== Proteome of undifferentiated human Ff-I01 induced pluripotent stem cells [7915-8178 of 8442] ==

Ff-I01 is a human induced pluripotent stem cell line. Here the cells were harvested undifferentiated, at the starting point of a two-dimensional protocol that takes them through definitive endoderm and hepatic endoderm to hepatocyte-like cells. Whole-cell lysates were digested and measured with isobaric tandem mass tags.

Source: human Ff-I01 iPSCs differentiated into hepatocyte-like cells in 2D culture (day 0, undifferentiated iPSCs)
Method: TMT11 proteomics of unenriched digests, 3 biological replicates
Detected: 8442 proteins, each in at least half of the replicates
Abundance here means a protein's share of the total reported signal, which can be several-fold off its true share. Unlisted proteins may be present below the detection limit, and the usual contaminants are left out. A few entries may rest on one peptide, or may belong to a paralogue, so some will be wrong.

7915. RPUSD4 | 0.55 ppm
7916. TNFRSF21 | 0.55 ppm
7917. MOCOS | 0.55 ppm
7918. PID1 | 0.55 ppm
7919. ZNF90 | 0.55 ppm
7920. TUBE1 | 0.55 ppm
7921. SERPINA3 | 0.55 ppm
7922. SMPD4 | 0.54 ppm
7923. DGAT1 | 0.54 ppm
7924. FOXP1 | 0.54 ppm
7925. OAF | 0.54 ppm
7926. PROX1 | 0.54 ppm
7927. NR2C2 | 0.54 ppm
7928. GMPR | 0.54 ppm
7929. PABPN1 | 0.54 ppm
7930. HERPUD1 | 0.53 ppm
7931. ZNF646 | 0.53 ppm
7932. KIAA0232 | 0.53 ppm
7933. SLC30A7 | 0.53 ppm
7934. SCUBE2 | 0.53 ppm
7935. DLGAP1 | 0.53 ppm
7936. STAP2 | 0.53 ppm
7937. RAB6C | 0.53 ppm
7938. ARHGEF15 | 0.53 ppm
7939. SKIL | 0.52 ppm
7940. TPGS1 | 0.52 ppm
7941. CPN2 | 0.52 ppm
7942. TNFRSF10C | 0.52 ppm
7943. BMPR2 | 0.52 ppm
7944. KIF26B | 0.52 ppm
7945. ZHX1 | 0.52 ppm
7946. PLEKHM1 | 0.52 ppm
7947. GZF1 | 0.51 ppm
7948. DPP10 | 0.51 ppm
7949. SDHAF1 | 0.51 ppm
7950. ETV3 | 0.51 ppm
7951. HEMK1 | 0.51 ppm
7952. DOPEY1 | 0.51 ppm
7953. GPRIN2 | 0.51 ppm
7954. THAP4 | 0.51 ppm
7955. NEK1 | 0.51 ppm
7956. TFF1 | 0.51 ppm
7957. PNMA3 | 0.5 ppm
7958. SLC49A4 | 0.5 ppm
7959. CENPP | 0.5 ppm
7960. CACNB4 | 0.5 ppm
7961. CCDC106 | 0.49 ppm
7962. CEP152 | 0.49 ppm
7963. TAZ | 0.49 ppm
7964. SYNM | 0.49 ppm
7965. ATXN7 | 0.49 ppm
7966. OLFM2 | 0.49 ppm
7967. LY75 | 0.49 ppm
7968. MPZL2 | 0.49 ppm
7969. AMER1 | 0.48 ppm
7970. ZDHHC6 | 0.48 ppm
7971. MCF2L2 | 0.48 ppm
7972. AGXT | 0.48 ppm
7973. ZNF385A | 0.48 ppm
7974. PORCN | 0.48 ppm
7975. MIS18BP1 | 0.48 ppm
7976. MPND | 0.48 ppm
7977. SEMA5B | 0.48 ppm
7978. ZNF439 | 0.48 ppm
7979. KANSL2 | 0.48 ppm
7980. MTBP | 0.47 ppm
7981. ZMAT3 | 0.47 ppm
7982. CCDC175 | 0.47 ppm
7983. CCDC167 | 0.47 ppm
7984. ADGRL1 | 0.47 ppm
7985. CCDC126 | 0.47 ppm
7986. SGSH | 0.47 ppm
7987. PLD1 | 0.47 ppm
7988. HELZ2 | 0.47 ppm
7989. TFCP2L1 | 0.47 ppm
7990. PRSS23 | 0.47 ppm
7991. NDFIP1 | 0.47 ppm
7992. DHRSX | 0.47 ppm
7993. AADAC | 0.47 ppm
7994. ACKR3 | 0.47 ppm
7995. PPP2R3A | 0.46 ppm
7996. EXO1 | 0.46 ppm
7997. PDGFRB | 0.46 ppm
7998. SDCCAG8 | 0.46 ppm
7999. PTP4A3 | 0.46 ppm
8000. ZNF316 | 0.46 ppm
8001. SOAT2 | 0.46 ppm
8002. SLC47A1 | 0.46 ppm
8003. IYD | 0.46 ppm
8004. CELSR2 | 0.46 ppm
8005. FAM234B | 0.45 ppm
8006. JDP2 | 0.45 ppm
8007. RLIM | 0.45 ppm
8008. ATP23 | 0.45 ppm
8009. CTSE | 0.45 ppm
8010. TTC33 | 0.45 ppm
8011. JMJD7 | 0.45 ppm
8012. RFX3 | 0.45 ppm
8013. TYK2 | 0.45 ppm
8014. FOXA2 | 0.45 ppm
8015. SETD5 | 0.45 ppm
8016. TMEM41B | 0.45 ppm
8017. CSF1 | 0.45 ppm
8018. AGA | 0.44 ppm
8019. KMT5A | 0.44 ppm
8020. ZNF277 | 0.44 ppm
8021. CA5B | 0.44 ppm
8022. MXRA8 | 0.44 ppm
8023. IL18 | 0.44 ppm
8024. MARVELD3 | 0.44 ppm
8025. DNAJC30 | 0.44 ppm
8026. ZNF792 | 0.44 ppm
8027. SOX12 | 0.44 ppm
8028. RBM4B | 0.44 ppm
8029. HNF1A | 0.44 ppm
8030. DGKQ | 0.44 ppm
8031. C3orf33 | 0.43 ppm
8032. CELSR1 | 0.43 ppm
8033. F7 | 0.43 ppm
8034. E2F6 | 0.43 ppm
8035. GID4 | 0.43 ppm
8036. REPS2 | 0.43 ppm
8037. PNPLA3 | 0.43 ppm
8038. NUAK2 | 0.43 ppm
8039. ZMAT4 | 0.42 ppm
8040. SNAPC1 | 0.42 ppm
8041. MBP | 0.42 ppm
8042. GAPDHS | 0.42 ppm
8043. SLC2A5 | 0.42 ppm
8044. DENND4B | 0.42 ppm
8045. CEP104 | 0.42 ppm
8046. ACOT2 | 0.42 ppm
8047. FITM2 | 0.42 ppm
8048. SGCE | 0.42 ppm
8049. SPOCK3 | 0.42 ppm
8050. TRPC4 | 0.42 ppm
8051. PPP1R37 | 0.41 ppm
8052. ZAP70 | 0.41 ppm
8053. COL9A3 | 0.41 ppm
8054. USP40 | 0.41 ppm
8055. ARL16 | 0.41 ppm
8056. DENND2C | 0.41 ppm
8057. LYPD6B | 0.41 ppm
8058. DIPK1B | 0.41 ppm
8059. J3KR12 – Uncharacterized protein | 0.41 ppm
8060. BEND5 | 0.41 ppm
8061. USP43 | 0.41 ppm
8062. DENND5A | 0.4 ppm
8063. LMF1 | 0.4 ppm
8064. PRELID1 | 0.4 ppm
8065. HEG1 | 0.4 ppm
8066. PIGQ | 0.4 ppm
8067. BTBD7 | 0.4 ppm
8068. ASB1 | 0.4 ppm
8069. PPDPF | 0.4 ppm
8070. TMEM35B | 0.4 ppm
8071. PTPN18 | 0.4 ppm
8072. SLC35E2B | 0.4 ppm
8073. C2CD4C | 0.4 ppm
8074. RAB15 | 0.4 ppm
8075. BMP2 | 0.39 ppm
8076. BCAR3 | 0.39 ppm
8077. BAG6 | 0.39 ppm
8078. CRTC3 | 0.39 ppm
8079. ATF6 | 0.39 ppm
8080. ZNF737 | 0.38 ppm
8081. KLHL15 | 0.38 ppm
8082. HHEX | 0.38 ppm
8083. ABCA7 | 0.38 ppm
8084. ZBTB1 | 0.38 ppm
8085. ARFGAP3 | 0.38 ppm
8086. UBE2Q2 | 0.38 ppm
8087. TBC1D25 | 0.37 ppm
8088. ZNF888 | 0.37 ppm
8089. FAM161A | 0.37 ppm
8090. INPP1 | 0.37 ppm
8091. KIF18A | 0.37 ppm
8092. TRMT44 | 0.37 ppm
8093. MT-ND2 | 0.37 ppm
8094. COL22A1 | 0.37 ppm
8095. F3 | 0.37 ppm
8096. RADIL | 0.37 ppm
8097. OTUD5 | 0.37 ppm
8098. BTBD3 | 0.36 ppm
8099. SEMA6C | 0.36 ppm
8100. SLC30A10 | 0.36 ppm
8101. PRR3 | 0.36 ppm
8102. TMEM51 | 0.36 ppm
8103. LIN52 | 0.36 ppm
8104. HACD1 | 0.36 ppm
8105. SLC29A2 | 0.36 ppm
8106. CD34 | 0.35 ppm
8107. DPF3 | 0.35 ppm
8108. UBL3 | 0.35 ppm
8109. NDN | 0.35 ppm
8110. HS6ST1 | 0.35 ppm
8111. LARP6 | 0.35 ppm
8112. HSPA12B | 0.35 ppm
8113. EZH1 | 0.35 ppm
8114. USP35 | 0.35 ppm
8115. ANKRD16 | 0.34 ppm
8116. NCOA1 | 0.34 ppm
8117. RHBDD2 | 0.34 ppm
8118. MPV17 | 0.34 ppm
8119. FGL1 | 0.34 ppm
8120. AKAP11 | 0.34 ppm
8121. SLC25A28 | 0.34 ppm
8122. ATP8B2 | 0.34 ppm
8123. CYP1B1 | 0.34 ppm
8124. FAM185A | 0.34 ppm
8125. TMCC3 | 0.34 ppm
8126. PLEKHG4 | 0.33 ppm
8127. FER1L4 | 0.33 ppm
8128. CD99L2 | 0.33 ppm
8129. KRTCAP2 | 0.33 ppm
8130. CFH | 0.33 ppm
8131. DACT2 | 0.33 ppm
8132. FASTK | 0.33 ppm
8133. ENTPD8 | 0.33 ppm
8134. ERICH5 | 0.33 ppm
8135. FEM1A | 0.33 ppm
8136. SORCS1 | 0.33 ppm
8137. OTUD3 | 0.33 ppm
8138. MT-ND3 | 0.33 ppm
8139. TNFAIP2 | 0.33 ppm
8140. HYAL1 | 0.32 ppm
8141. CUEDC1 | 0.32 ppm
8142. SYDE1 | 0.32 ppm
8143. TNFAIP1 | 0.32 ppm
8144. SPA17 | 0.32 ppm
8145. PRADC1 | 0.32 ppm
8146. JMY | 0.32 ppm
8147. TMOD2 | 0.32 ppm
8148. WNT11 | 0.31 ppm
8149. CGRRF1 | 0.31 ppm
8150. FRAT2 | 0.31 ppm
8151. SEMA4G | 0.31 ppm
8152. UBXN2B | 0.31 ppm
8153. LIPG | 0.31 ppm
8154. SCD5 | 0.31 ppm
8155. PCGF3 | 0.31 ppm
8156. SPRING1 | 0.31 ppm
8157. NRG1 | 0.31 ppm
8158. SIRT7 | 0.31 ppm
8159. TXNRD3 | 0.3 ppm
8160. CCNE1 | 0.3 ppm
8161. ADAMTS9 | 0.3 ppm
8162. IFIT5 | 0.3 ppm
8163. CAPN6 | 0.3 ppm
8164. COLGALT2 | 0.3 ppm
8165. SLC22A9 | 0.3 ppm
8166. MFSD9 | 0.3 ppm
8167. ACTN2 | 0.3 ppm
8168. PROC | 0.3 ppm
8169. FMN2 | 0.3 ppm
8170. TSPAN31 | 0.3 ppm
8171. BMPER | 0.3 ppm
8172. FMO4 | 0.29 ppm
8173. MIA2 | 0.29 ppm
8174. SLC39A4 | 0.29 ppm
8175. TLE2 | 0.29 ppm
8176. SLC16A10 | 0.29 ppm
8177. CCDC110 | 0.29 ppm
8178. SLC5A9 | 0.29 ppm